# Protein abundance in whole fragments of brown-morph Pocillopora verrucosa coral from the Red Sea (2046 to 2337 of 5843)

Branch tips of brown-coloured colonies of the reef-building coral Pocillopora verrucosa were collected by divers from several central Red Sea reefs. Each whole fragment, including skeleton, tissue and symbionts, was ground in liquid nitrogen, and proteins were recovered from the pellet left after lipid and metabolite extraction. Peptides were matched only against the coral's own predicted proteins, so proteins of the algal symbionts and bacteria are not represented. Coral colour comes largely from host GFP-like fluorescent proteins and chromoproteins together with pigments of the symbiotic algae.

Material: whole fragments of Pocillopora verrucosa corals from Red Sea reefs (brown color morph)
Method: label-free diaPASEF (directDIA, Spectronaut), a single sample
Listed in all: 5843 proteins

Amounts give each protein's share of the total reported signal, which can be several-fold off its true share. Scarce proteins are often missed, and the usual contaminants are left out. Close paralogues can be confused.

Gene or accession	Protein name	Abundance (ppm)
Pver_g16633.t1	Receptor expression-enhancing protein 5 (Polyposis locus protein 1 homolog)	87
Pver_g417.t1	Double-stranded RNA-binding protein Staufen homolog 2	87
Pver_g947.t1	Aspartate aminotransferase (AspAT) (EC 2.6.1.1) (Transaminase A)	87
Pver_g421.t1	Cysteine-rich protein 1 (CRP-1) (Cysteine-rich intestinal protein) (CRIP)	86
Pver_g14923.t1	Alpha-protein kinase vwkA (EC 2.7.11.1) (von Willebrand factor A alpha-kinase) (vWF kinase)	86
Pver_g7142.t1	Acyl-coenzyme A oxidase 2, peroxisomal (AOX 2) (EC 1.3.3.6) (Long-chain acyl-CoA oxidase) (AtCX2)	86
Pver_g14654.t2	Uncharacterized protein	86
Pver_g4822.t2	26S proteasome regulatory subunit 6A-B (26S proteasome AAA-ATPase subunit RPT5-B) (Proteasome 26S subunit ATPase 3-B) (Tat-binding protein 10) (TBP-10)	86
Pver_g22275.t1	Reverse transcriptase domain-containing protein	86
Pver_g5013.t1	E3 SUMO-protein ligase RanBP2 (EC 2.3.2.-) (358 kDa nucleoporin) (Nuclear pore complex protein Nup358) (Nucleoporin Nup358) (Ran-binding protein 2) (RanBP2)	86
Pver_g6986.t1	Collagen alpha-1(XXVIII) chain	86
Pver_g9171.t2	Acidic mammalian chitinase	86
Pver_g828.t1	FYN binding protein b	86
Pver_g7952.t1	SH3 domain-containing protein 19 (ADAM-binding protein Eve-1) (EEN-binding protein) (EBP)	86
Pver_g8395.t1	Putative serine protease K12H4.7 (EC 3.4.-.-)	86
Pver_g18.t1	Delta-like protein C (DeltaC) (delC)	86
Pver_g6587.t1	Cytoplasmic dynein 1 light intermediate chain 2 (Dynein light intermediate chain 2, cytosolic)	86
Pver_g14268.t1	DDE Tnp4 domain-containing protein	86
Pver_g1295.t1		86
Pver_g5422.t1	Protein transport protein Sec24A (SEC24-related protein A)	86
Pver_g7149.t1	Epoxide hydrolase 4 (EC 3.3.-.-) (Abhydrolase domain-containing protein 7) (Epoxide hydrolase-related protein)	86
Pver_g15886.t1	von Willebrand factor A domain-containing protein 7	86
Pver_g577.t1	Putative glucose-6-phosphate 1-epimerase (EC 5.1.3.15) (Putative D-hexose-6-phosphate mutarotase) (Putative apospory-associated protein C)	86
Pver_g13370.t2	Tyrosine-protein phosphatase Lar (EC 3.1.3.48) (Protein-tyrosine-phosphate phosphohydrolase) (dLAR)	86
Pver_g12254.t2	Collagen alpha-2(I) chain (Alpha-2 type I collagen)	86
Pver_g6284.t1	Small G protein signaling modulator 1 (RUN and TBC1 domain-containing protein 2)	86
Pver_g6931.t1		86
Pver_g17411.t1	D-aminoacyl-tRNA deacylase 1 (DTD) (EC 3.1.1.96) (DNA-unwinding element-binding protein B) (DUE-B) (Gly-tRNA(Ala) deacylase) (EC 3.1.1.-)	85
Pver_g2609.t1	Serine-threonine kinase receptor-associated protein	85
Pver_g14110.t2		85
Pver_g905.t1		85
Pver_g13339.t2	Alpha-(1,3)-fucosyltransferase 11 (EC 2.4.1.-) (Fucosyltransferase XI) (Fuc-TXI) (FucT-XI) (Galactoside 3-L-fucosyltransferase 11) (Fucosyltransferase 11)	85
Pver_g775.t1	Arfaptin-2 (ADP-ribosylation factor-interacting protein 2)	85
Pver_g15766.t1	Delta(3,5)-Delta(2,4)-dienoyl-CoA isomerase, mitochondrial (EC 5.3.3.-)	85
Pver_g17344.t1	Paxillin	85
Pver_g17236.t1	Eukaryotic translation initiation factor 4E (eIF-4E) (eIF4E) (eIF-4F 25 kDa subunit) (mRNA cap-binding protein)	85
Pver_g971.t1	Dorsal-ventral patterning tolloid-like protein 1 (EC 3.4.24.-) (Mini fin protein)	85
Pver_g15303.t1	BRICHOS domain-containing protein	85
Pver_g11584.t1	Uncharacterized protein	85
Pver_g603.t1		85
Pver_g4307.t1	Mitochondrial uncoupling protein 2 (UCP 2) (Solute carrier family 25 member 8)	85
Pver_g8592.t1	Trichoplein keratin filament-binding protein (Protein TCHP) (Mitochondrial protein with oncostatic activity) (Mitostatin) (Tumor suppressor protein)	85
Pver_g4204.t1	U6 snRNA-associated Sm-like protein LSm7	85
Pver_g14508.t1	Ubiquitin-like domain-containing CTD phosphatase 1 (EC 3.1.3.16) (Nuclear proteasome inhibitor UBLCP1)	85
Pver_g1020.t1	Dihydrolipoyl dehydrogenase, mitochondrial (EC 1.8.1.4) (Dihydrolipoamide dehydrogenase)	85
Pver_g15455.t1	Tauropine dehydrogenase (TaDH) (EC 1.5.1.23) (NAD: tauropine oxidoreductase)	85
Pver_g26012.t1	Quinone oxidoreductase (EC 1.6.5.5) (NADPH:quinone reductase)	85
Pver_g13520.t1	Trans-L-3-hydroxyproline dehydratase (EC 4.2.1.77) (Trans-3-hydroxy-L-proline dehydratase)	84
Pver_g12029.t1		84
Pver_g10944.t1	Growth/differentiation factor 5 (GDF-5) (Bone morphogenetic protein 14) (BMP-14)	84
Pver_g4664.t1	Dual specificity protein kinase shkA (EC 2.7.11.1) (SH2 domain-containing protein 1) (SH2 domain-containing protein A)	84
Pver_g16753.t1	Uncharacterized protein	84
Pver_g26360.t1		84
Pver_g846.t1	Probable S-adenosylmethionine synthase 5 (AdoMet synthase 5) (EC 2.5.1.6) (Methionine adenosyltransferase 5) (MAT 5)	84
Pver_g5870.t1	Tyrosine-protein kinase Yes (EC 2.7.10.2) (Proto-oncogene c-Yes) (p61-Yes)	84
Pver_g4562.t1	Calcium-binding mitochondrial carrier protein SCaMC-2 (Small calcium-binding mitochondrial carrier protein 2) (Solute carrier family 25 member 25)	84
Pver_g9541.t1	Chromodomain Y-like protein 2 (CDY-like 2)	84
Pver_g3035.t2	Anthrax toxin receptor 1 (Tumor endothelial marker 8)	84
Pver_g13648.t2	Calcium load-activated calcium channel (CLAC channel) (Transmembrane and coiled-coil domain-containing protein 1)	84
Pver_g605.t1		84
Pver_g1885.t1	Stomatin-like protein 2, mitochondrial (SLP-2) (mslp2)	84
Pver_g879.t1	Eukaryotic translation initiation factor 2A (eIF-2A)	84
Pver_g11721.t1	Translation initiation factor eIF-2B subunit delta (eIF-2B GDP-GTP exchange factor subunit delta)	84
Pver_g1197.t1	Alpha-soluble NSF attachment protein (SNAP-alpha) (N-ethylmaleimide-sensitive factor attachment protein alpha)	84
Pver_g23038.t1	Tissue factor pathway inhibitor (TFPI) (Extrinsic pathway inhibitor) (EPI) (Lipoprotein-associated coagulation inhibitor) (LACI)	84
Pver_g1292.t1	Synaptotagmin-16 (Synaptotagmin 14-like protein) (Synaptotagmin XIV-related protein)	84
Pver_g5445.t3	Neurogenic locus Notch protein	84
Pver_g10760.t1	Uncharacterized protein	84
Pver_g15482.t1	Nucleoprotein TPR (Megator) (NPC-associated intranuclear protein) (Translocated promoter region protein)	84
Pver_g14226.t1	Uncharacterized protein	83
Pver_g6235.t2	Hemicentin-1 (Fibulin-6) (FIBL-6)	83
Pver_g5734.t1	Ubiquitin-like protein 3 (Membrane-anchored ubiquitin-fold protein) (HsMUB) (MUB) (Protein HCG-1)	83
Pver_g11086.t1	Torsin-1A (Dystonia 1 protein) (Torsin ATPase 1) (EC 3.6.4.-) (Torsin family 1 member A)	83
Pver_g3595.t1	Cathepsin Z (EC 3.4.18.1) (Cathepsin Y)	83
Pver_g3653.t1	SH3 and multiple ankyrin repeat domains protein 3 (Shank3) (Proline-rich synapse-associated protein 2) (ProSAP2)	83
Pver_g6907.t1	Golgi integral membrane protein 4 (Golgi phosphoprotein 4)	83
Pver_g15556.t2	Laccase-5 (EC 1.10.3.2) (Benzenediol:oxygen oxidoreductase 5) (Diphenol oxidase 5) (Laccase IV) (Urishiol oxidase 5)	83
Pver_g16948.t2	Dyslexia-associated protein KIAA0319 homolog	83
Pver_g8671.t1	Zinc finger protein 431	83
Pver_g1486.t1	Eukaryotic translation initiation factor 2A (eIF-2A)	83
Pver_g16122.t1	V-type proton ATPase subunit D (V-ATPase subunit D) (Vacuolar proton pump subunit D)	83
Pver_g22858.t1	Ubiquitin carboxyl-terminal hydrolase isozyme L5 (UCH-L5) (EC 3.4.19.12) (Ubiquitin C-terminal hydrolase UCH37) (Ubiquitin thioesterase L5)	83
Pver_g580.t1		83
Pver_g22802.t1	Probable ATP-dependent RNA helicase DDX49 (EC 3.6.4.13) (DEAD box protein 49)	83
Pver_g6865.t2	Protein sidekick-2	83
Pver_g13086.t1	Uncharacterized protein	83
Pver_g9021.t1	Set1 complex component spp1 (Set1C component spp1) (COMPASS component spp1) (Complex proteins associated with set1 protein spp1)	83
Pver_g23296.t2	Tyrosinase (EC 1.14.18.1) (Monophenol monooxygenase)	83
Pver_g26039.t1	50 kDa hatching enzyme (HE) (HEZ) (EC 3.4.24.12) (Envelysin) (Sea-urchin-hatching proteinase)	83
Pver_g8877.t3	E3 ubiquitin-protein ligase hyd (EC 2.3.2.26) (HECT-type E3 ubiquitin transferase hyd) (Protein hyperplastic discs)	83
Pver_g9702.t1	Vacuolar protein sorting-associated protein 37A (hVps37A) (ESCRT-I complex subunit VPS37A) (Hepatocellular carcinoma-related protein 1)	82
Pver_g8871.t2	33 kDa inner dynein arm light chain, axonemal (p33)	82
Pver_g9872.t2	Heme oxygenase 1 (EC 1.14.14.18)	82
Pver_g4240.t1	Gephyrin	82
Pver_g1757.t1		82
Pver_g17130.t1	Fas apoptotic inhibitory molecule 1	82
Pver_g14897.t2	Sorting nexin-17	82
Pver_g17369.t1	Soluble TNF receptor II (Cytokine response-modifying protein B)	82
Pver_g7597.t1		82
Pver_g6749.t1	DNA oxidative demethylase ALKBH2 (EC 1.14.11.33) (Alkylated DNA repair protein alkB homolog 2) (Alpha-ketoglutarate-dependent dioxygenase alkB homolog 2)	82
Pver_g5976.t1	Ephrin-B2a	82
Pver_g6719.t2	DNA replication licensing factor mcm4-B (EC 3.6.4.12) (CDC21 homolog-B) (Minichromosome maintenance protein 4-B) (xMCM4-B) (P1-CDC21-B)	82
Pver_g7752.t1	Uncharacterized protein	82
Pver_g14710.t2	Adhesion G-protein coupled receptor G2 (G-protein coupled receptor 64) (Rat epididymis-specific protein 6) (Re6)	82
Pver_g18685.t1	Retrovirus-related Pol polyprotein from transposon 297	82
Pver_g9379.t1	Peptidyl-prolyl cis-trans isomerase B (PPIase B) (EC 5.2.1.8) (CYP-S1) (Cyclophilin B) (Rotamase B) (S-cyclophilin) (SCYLP)	82
Pver_g5448.t1	Balbiani ring protein 3	82
Pver_g14417.t1.1.5de5caca	Dynactin subunit 1	82
Pver_g11060.t1	Pancreatic lipase-related protein 2 (PL-RP2) (EC 3.1.1.26) (EC 3.1.1.3) (GPL) (Galactolipase)	82
Pver_g9667.t1	Paired box protein Pax-6 (Aniridia type II protein) (Oculorhombin)	82
Pver_g17321.t3	DBH-like monooxygenase protein 1 (EC 1.14.17.-) (DBH-related protein) (Monooxygenase X)	82
Pver_g22788.t1		81
Pver_g12662.t2	Tumor necrosis factor receptor superfamily member 19 (TRADE) (Toxicity and JNK inducer)	81
Pver_g25819.t1	Transcription factor SOX-14 (Protein SOX-28)	81
Pver_g4873.t1	SPATS2-like protein (DNA polymerase-transactivated protein 6) (Stress granule and nucleolar protein) (SGNP)	81
Pver_g17078.t1	Uncharacterized skeletal organic matrix protein 2 (Uncharacterized SOMP-2)	81
Pver_g14255.t1	Pyridoxal 5'-phosphate synthase subunit SNZERR (PLP synthase subunit SNZERR) (EC 4.3.3.6) (Ethylene response protein) (PDX1)	81
Pver_g15867.t1	TRPL translocation defect protein 14	81
Pver_g6480.t1	Uncharacterized protein	81
Pver_g548.t1		81
Pver_g6559.t1.1.5de5ca01	Kinesin-related protein 1 (Kinesin family member 1) (Kinesin-3)	81
Pver_g2648.t1	E3 ubiquitin-protein ligase TRIM71 (EC 2.3.2.27) (Protein lin-41 homolog) (RING-type E3 ubiquitin transferase TRIM71) (Tripartite motif-containing protein 71)	81
Pver_g15891.t1	DnaJ homolog subfamily C member 2 (Gliosarcoma-related antigen MIDA1) (Zuotin-related factor 1)	81
Pver_g11480.t1	Mucin-like protein	81
Pver_g8858.t1	Putative universal stress protein SH1215	81
Pver_g12899.t1	Importin subunit alpha-4 (Importin alpha Q2) (Qip2) (Karyopherin subunit alpha-3)	81
Pver_g14683.t1	Neurogenic locus notch homolog protein 1 (Notch 1)	81
Pver_g13721.t1	Uncharacterized protein	81
Pver_g23196.t1	CSC1-like protein At4g02900	81
Pver_g2426.t1	5'-nucleotidase (5'-NT) (EC 3.1.3.5) (Ecto-5'-nucleotidase) (CD antigen CD73)	81
Pver_g16562.t1	Splicing factor 3B subunit 1 (Pre-mRNA-splicing factor SF3b 155 kDa subunit) (SF3b155) (Spliceosome-associated protein 155) (SAP 155)	81
Pver_g19176.t1	Uncharacterized protein	81
Pver_g2455.t1	WW domain-binding protein 4 (WBP-4)	81
Pver_novel_model_537_5de57afd	Uncharacterized protein	80
Pver_g264.t1		80
Pver_g91.t1	Pregnancy zone protein (Alpha-2-macroglobulin) (Alpha-2-M)	80
Pver_g13162.t2	Estrogen-related receptor gamma (ERR gamma-2) (Estrogen receptor-related protein 3) (Nuclear receptor subfamily 3 group B member 3)	80
Pver_g4044.t1	PTB domain-containing engulfment adapter protein 1 (Cell death protein 6 homolog) (PTB domain adapter protein CED-6) (Protein GULP)	80
Pver_g13974.t2	AFG3-like protein spg-7 (EC 3.4.24.-)	80
Pver_g9078.t1	Uncharacterized protein	80
Pver_g9421.t1	Cytochrome c oxidase assembly factor 7B (Beta-lactamase hcp-like protein) (Sel1 repeat-containing protein 1B)	80
Pver_g14024.t1		80
Pver_g9022.t1	Voltage-dependent calcium channel subunit alpha-2/delta-2 (Voltage-gated calcium channel subunit alpha-2/delta-2)	80
Pver_g5355.t1	Phosphatidylinositol transfer protein alpha isoform (PI-TP-alpha) (PtdIns transfer protein alpha) (PtdInsTP alpha)	80
Pver_g2204.t1	Leukocyte elastase inhibitor (LEI) (Monocyte/neutrophil elastase inhibitor) (EI) (M/NEI) (Peptidase inhibitor 2) (PI-2) (Serpin B1)	80
Pver_g1690.t1	Peroxinectin A (EC 1.11.1.7)	80
Pver_g16129.t1	Uncharacterized skeletal organic matrix protein 5 (Uncharacterized SOMP-5)	80
Pver_g1557.t1	Stonin-1 (Stoned B-like factor)	80
Pver_g22917.t1	Dual serine/threonine and tyrosine protein kinase (EC 2.7.12.1) (Dusty protein kinase) (Dusty PK) (Receptor-interacting serine/threonine-protein kinase 5)	80
Pver_g13037.t1	4-trimethylaminobutyraldehyde dehydrogenase A (TMABA-DH) (TMABADH) (EC 1.2.1.47) (Aldehyde dehydrogenase family 9 member A1-A) (EC 1.2.1.3)	80
Pver_g7396.t1	Arylsulfatase J (ASJ) (EC 3.1.6.-)	80
Pver_g16604.t1	Heat shock factor protein 1 (HSF 1) (Heat shock transcription factor 1) (HSTF 1)	80
Pver_g11550.t1	Transcription factor Sox-14	80
Pver_g19302.t1	Uncharacterized protein	79
Pver_g26245.t2	Chitinase 1 (EC 3.2.1.14)	79
Pver_g15525.t1		79
Pver_g1780.t1	Uncharacterized skeletal organic matrix protein 5 (Uncharacterized SOMP-5)	79
Pver_g14270.t2	Rho GTPase-activating protein 15 (ArhGAP15) (Rho-type GTPase-activating protein 15)	79
Pver_g16837.t2	Serine/threonine-protein kinase 38-like (EC 2.7.11.1) (NDR2 protein kinase) (Nuclear Dbf2-related kinase 2)	79
Pver_g11103.t3	EGF-like domain-containing protein	79
Pver_g16151.t1	Thyroglobulin (Tg)	79
Pver_g565.t1	Betaine--homocysteine S-methyltransferase 1 (EC 2.1.1.5)	79
Pver_g17502.t1	Spermatogenesis-associated protein 6	79
Pver_g7756.t1	Bromodomain-containing protein 3 (RING3-like protein)	79
Pver_g11757.t1	Double-stranded RNA-specific editase 1 (EC 3.5.4.37) (RNA-editing deaminase 1) (RNA-editing enzyme 1) (dsRNA adenosine deaminase)	78
Pver_g6142.t1	Cartilage intermediate layer protein 1 (CILP-1)	78
Pver_g13383.t1	Ras-related protein Rab-3	78
Pver_g7017.t1	Serine/arginine repetitive matrix protein 1 (Plenty-of-prolines 101)	78
Pver_g6706.t1	Alpha-N-acetylglucosaminidase (EC 3.2.1.50) (N-acetyl-alpha-glucosaminidase) (NAG)	78
Pver_g15309.t2	Clathrin light chain A (Lca)	78
Pver_g5149.t1	Adenine phosphoribosyltransferase (APRT) (EC 2.4.2.7)	78
Pver_novel_model_508_5de57afd	Phenylalanine--tRNA ligase beta subunit (EC 6.1.1.20) (Phenylalanyl-tRNA synthetase beta subunit) (PheRS)	78
Pver_g2357.t1	NmrA-like family domain-containing protein 1	78
Pver_g1243.t1	Dehydrogenase/reductase SDR family member 7 (EC 1.1.-.-) (Retinal short-chain dehydrogenase/reductase 4) (retSDR4)	78
Pver_g2534.t1	Fibropellin-1 (Epidermal growth factor-related protein 1) (Fibropellin-I) (SpEGF I) (UEGF-1)	78
Pver_g3868.t1		78
Pver_g15357.t1	BolA-like protein 3	78
Pver_g16438.t1	Sarcolemmal membrane-associated protein (Sarcolemmal-associated protein)	78
Pver_g2889.t1	Uncharacterized protein	78
Pver_g12745.t1	Short-chain-enoyl-CoA hydratase (EC 4.2.1.150) (3-hydroxybutyryl-CoA dehydratase) (Crotonase)	78
Pver_g2505.t1	Proteasome subunit beta type-2 (EC 3.4.25.1) (Macropain subunit C7-I) (Multicatalytic endopeptidase complex subunit C7-I) (Proteasome component C7-I)	78
Pver_g15878.t1	Interferon-inducible GTPase 5 (EC 3.6.5.-) (Immunity-related GTPase cinema 1)	78
Pver_g10106.t1	Guanine nucleotide-binding protein G(i) subunit alpha (Adenylate cyclase-inhibiting G alpha protein)	78
Pver_g17605.t1	Rab GDP dissociation inhibitor alpha (Rab GDI alpha) (Guanosine diphosphate dissociation inhibitor 1) (GDI-1) (Oligophrenin-2) (Protein XAP-4)	78
Pver_g6845.t1	Collagen alpha-1(XXII) chain	78
Pver_g3157.t1	Peptide-N(4)-(N-acetyl-beta-D-glucosaminyl)asparagine amidase F (PNGase F) (EC 3.5.1.52) (Glycopeptide N-glycosidase) (N-glycanase)	78
Pver_g17.t1	Protein jagged-1 (Jagged1) (CD antigen CD339)	78
Pver_g4656.t1	14-3-3 protein zeta	78
Pver_g17750.t2	NEDD4-like E3 ubiquitin-protein ligase WWP2 (EC 2.3.2.26) (HECT-type E3 ubiquitin transferase WWP2) (WW domain-containing protein 2)	77
Pver_g9773.t1	Zinc finger protein 143 (Zfp-143) (Selenocysteine tRNA gene transcription-activating factor) (mStaf)	77
Pver_g26296.t1	Uncharacterized protein	77
Pver_g2145.t2	Neurogenic locus notch homolog protein 2 (Notch 2) (Motch B)	77
Pver_g737.t1	TOM1-like protein 2 (Target of Myb-like protein 2)	77
Pver_g1552.t1	Small integral membrane protein 15	77
Pver_g10982.t1	NADH dehydrogenase [ubiquinone] 1 alpha subcomplex subunit 13 (Complex I-B16.6) (CI-B16.6) (NADH-ubiquinone oxidoreductase B16.6 subunit)	77
Pver_g26382.t1	FYVE and coiled-coil domain-containing protein 1 (Zinc finger FYVE domain-containing protein 7)	77
Pver_g7986.t1	Protein DD3-3	77
Pver_g17313.t1	F-box/LRR-repeat protein 20 (F-box and leucine-rich repeat protein 20)	77
Pver_g14393.t1	Receptor-type tyrosine-protein phosphatase N2 (R-PTP-N2) (EC 3.1.3.-) (EC 3.1.3.48) (Islet cell autoantigen-related protein) (IAR) (ICAAR) (Phogrin)	77
Pver_g8973.t1	COMM domain-containing protein 1 (Protein Murr1)	77
Pver_g12971.t1	Deubiquitinase OTUD6B (EC 3.4.19.12)	77
Pver_g18518.t1	Uncharacterized protein	77
Pver_g9074.t1	COX assembly mitochondrial protein homolog (Cmc1p)	77
Pver_g22726.t1	Exocyst complex component 4 (Exocyst complex component Sec8)	77
Pver_g15386.t1	U6 snRNA-associated Sm-like protein LSm2 (Protein G7b) (snRNP core Sm-like protein Sm-x5)	77
Pver_g11895.t1	Prothrombin (EC 3.4.21.5) (Coagulation factor II)	77
Pver_g18271.t2	Tyrosine kinase receptor Cad96Ca (EC 2.7.10.1) (Cadherin-96Ca) (Tyrosine kinase receptor HD-14)	77
Pver_g16228.t2	Reversion-inducing cysteine-rich protein with Kazal motifs (hRECK) (Suppressor of tumorigenicity 15 protein)	77
Pver_g25803.t1		77
Pver_g515.t1	Low-density lipoprotein receptor-related protein 4 (LRP-4) (Multiple epidermal growth factor-like domains 7)	77
Pver_g11125.t1	Tryptophanase (EC 4.1.99.1) (L-tryptophan indole-lyase) (TNase)	77
Pver_g3326.t1	Cysteine desulfurase, mitochondrial (m-Nfs1) (EC 2.8.1.7)	77
Pver_g15015.t1.1.5de5cad7		77
Pver_g7361.t1	Tyrosine-protein kinase ZAP-70 (EC 2.7.10.2) (70 kDa zeta-chain associated protein) (Syk-related tyrosine kinase)	77
Pver_g4575.t2	Uricase (EC 1.7.3.3) (Urate oxidase)	77
Pver_g4440.t1		77
Pver_g18633.t1	Uncharacterized protein	76
Pver_g16367.t1	Cytokinin riboside 5'-monophosphate phosphoribohydrolase LOG7 (EC 3.2.2.n1) (Protein LONELY GUY 7)	76
Pver_g14348.t1	Squamous cell carcinoma antigen recognized by T-cells 3 (SART-3)	76
Pver_g10669.t1	Carnitine O-acetyltransferase (Carnitine acetylase) (EC 2.3.1.7) (Carnitine acetyltransferase) (CAT) (CrAT)	76
Pver_g7955.t1	Uncharacterized protein	76
Pver_g12209.t1	Bone morphogenetic protein 1 (BMP-1) (EC 3.4.24.19) (Mammalian tolloid protein) (mTld) (Procollagen C-proteinase) (PCP)	76
Pver_g5641.t1	Cullin-associated NEDD8-dissociated protein 1 (Cullin-associated and neddylation-dissociated protein 1)	76
Pver_g14793.t1	Motile sperm domain-containing protein 2	76
Pver_g6208.t1		76
Pver_g12635.t1	Fibropellin-1 (Epidermal growth factor-related protein 1) (Fibropellin-I) (SpEGF I) (UEGF-1)	76
Pver_g19539.t1	DBH-like monooxygenase protein 1 (EC 1.14.17.-) (DBH-related protein) (Monooxygenase X)	76
Pver_g19913.t1	Titin (EC 2.7.11.1) (Connectin) (Rhabdomyosarcoma antigen MU-RMS-40.14)	76
Pver_split_gene_g6071-g6071.t1-m239	Probable glycosyltransferase STELLO2 (EC 2.4.-.-)	76
Pver_g11163.t1	Coatomer subunit beta' (Beta'-coat protein) (Beta'-COP) (p102)	76
Pver_g12279.t1	Septin-8-A	76
Pver_g5122.t2	EGF-like repeat and discoidin I-like domain-containing protein 3 (Developmentally-regulated endothelial cell locus 1 protein) (Integrin-binding protein DEL1)	76
Pver_g17568.t1	Polyglutamine-binding protein 1 (PQBP-1) (Polyglutamine tract-binding protein 1)	76
Pver_g7458.t2	Frizzled-4 (Fz-4) (mFz4) (CD antigen CD344)	76
Pver_g16029.t1	Predicted protein	76
Pver_g4648.t1	Vacuolar protein sorting-associated protein 53 homolog	76
Pver_g13955.t1	Protocadherin Fat 1 (Cadherin family member 7) (Cadherin-related tumor suppressor homolog) (Protein fat homolog)	76
Pver_g18087.t1	HHIP-like protein 2	76
Pver_g62.t1	Cyclin-dependent kinase 4 inhibitor D (p19-INK4d)	76
Pver_g7479.t1	Hippocalcin-like protein 1	76
Pver_g1770.t1	Protein fem-1 homolog B (FEM1b) (FEM1-beta)	76
Pver_g245.t1		76
Pver_g9923.t1		76
Pver_novel_model_397_5de57afd		76
Pver_g16495.t1	Uncharacterized protein	75
Pver_g25763.t1	BTB/POZ domain-containing protein KCTD12 (Pfetin) (Predominantly fetal expressed T1 domain)	75
Pver_g9491.t1	Uncharacterized protein	75
Pver_g12577.t2	Methionine--tRNA ligase, cytoplasmic (EC 6.1.1.10) (Methionyl-tRNA synthetase) (MetRS)	75
Pver_g13066.t1		75
Pver_g1275.t1	Eukaryotic translation initiation factor 2 subunit 3 (Eukaryotic translation initiation factor 2 subunit gamma X) (eIF-2-gamma X) (eIF-2gX)	75
Pver_g10190.t1	Uncharacterized protein	75
Pver_g5848.t1	Uncharacterized protein	75
Pver_g589.t1	Golgi-associated plant pathogenesis-related protein 1 (GAPR-1) (Golgi-associated PR-1 protein) (Glioma pathogenesis-related protein 2) (GliPR 2)	75
Pver_g10755.t2	Uncharacterized protein	75
Pver_g23392.t2	GFP-like fluorescent chromoprotein amFP486	75
Pver_g20.t2	Epimerase family protein SDR39U1 (EC 1.1.1.-) (Short-chain dehydrogenase/reductase family 39U member 1)	75
Pver_g6019.t1	Tropomyosin-2 (Tropomyosin II) (SmTMII) (TMII)	75
Pver_g3754.t1	GRANULINS domain-containing protein	75
Pver_g15151.t1	Uncharacterized skeletal organic matrix protein 5 (Uncharacterized SOMP-5)	75
Pver_g6760.t1	Pyruvate dehydrogenase E1 component subunit alpha, somatic form, mitochondrial (EC 1.2.4.1) (PDHE1-A type I)	75
Pver_g4786.t1	Follistatin (FS) (Activin-binding protein)	75
Pver_g23421.t1	Putative RNA-directed DNA polymerase from transposon BS	74
Pver_g6157.t1	TIP41-like protein	74
Pver_g12409.t1	97 kDa heat shock protein (Heat shock protein 110)	74
Pver_g1753.t1	Tolloid-like protein 2 (EC 3.4.24.-)	74
Pver_g14540.t1	testis-expressed protein 49 (testis-expressed protein 49-like)	74
Pver_g16489.t1	Hemicentin-2	74
Pver_g12597.t1	Synaptosomal-associated protein 25 (SNAP-25) (Synaptosomal-associated 25 kDa protein)	74
Pver_g18185.t1	Hepatocyte growth factor-regulated tyrosine kinase substrate	74
Pver_g7885.t1	Histone acetyltransferase type B catalytic subunit (EC 2.3.1.48) (Histone acetyltransferase 1)	74
Pver_g14432.t2	MAM and LDL-receptor class A domain-containing protein 1 (Skeletal organic matrix MAM and LDL-receptor 1) (SOM MAM and LDL-receptor 1)	74
Pver_g4336.t1	Peripheral plasma membrane protein CASK (hCASK) (EC 2.7.11.1) (Calcium/calmodulin-dependent serine protein kinase) (Protein lin-2 homolog)	74
Pver_g15234.t2	Protein transport protein Sec23A (SEC23-related protein A)	74
Pver_g1269.t1	uncharacterized protein LOC106172003	74
Pver_g9001.t2	Serine/threonine-protein kinase TBK1 (EC 2.7.11.1) (NF-kappa-B-activating kinase) (T2K) (TANK-binding kinase 1)	74
Pver_g7704.t1	H/ACA ribonucleoprotein complex subunit 2-like protein (Nucleolar protein family A member 2-like protein) (snoRNP protein NHP2-like protein)	74
Pver_g17551.t1	Uncharacterized protein	74
Pver_g17881.t1	Receptor-type tyrosine-protein phosphatase F (EC 3.1.3.48) (Leukocyte common antigen related) (LAR)	74
Pver_g21170.t1		74
Pver_g10535.t1	SAM domain-containing protein	74
Pver_g19444.t1	G-protein-signaling modulator 2 (Mosaic protein LGN)	73
Pver_g13781.t1		73
Pver_g2555.t1	ATP phosphoribosyltransferase (ATP-PRT) (ATP-PRTase) (EC 2.4.2.17)	73
Pver_g16927.t1	Peptidyl-prolyl cis-trans isomerase H (PPIase H) (EC 5.2.1.8) (Rotamase H)	73
Pver_g5.t1	Deleted in malignant brain tumors 1 protein (Glycoprotein 340) (Gp-340) (Hensin) (Salivary agglutinin) (SAG) (Surfactant pulmonary-associated D-binding protein)	73
Pver_g8397.t1	Peroxidasin homolog (EC 1.11.1.7) (Melanoma-associated antigen MG50) (Vascular peroxidase 1) (p53-responsive gene 2 protein)	73
Pver_g3489.t1	Basic phospholipase A2 PA-5 (svPLA2) (EC 3.1.1.4) (Phosphatidylcholine 2-acylhydrolase)	73
Pver_g9711.t1	Zinc finger CCCH domain-containing protein 13	73
Pver_g25863.t1	Protein mono-ADP-ribosyltransferase PARP15 (EC 2.4.2.-) (ADP-ribosyltransferase diphtheria toxin-like 7) (ARTD7) (B-aggressive lymphoma protein 3) (Poly	73
Pver_g10214.t1		73
Pver_g5985.t1	60S ribosomal protein L15 (Large ribosomal subunit protein eL15)	73
Pver_g1831.t1		73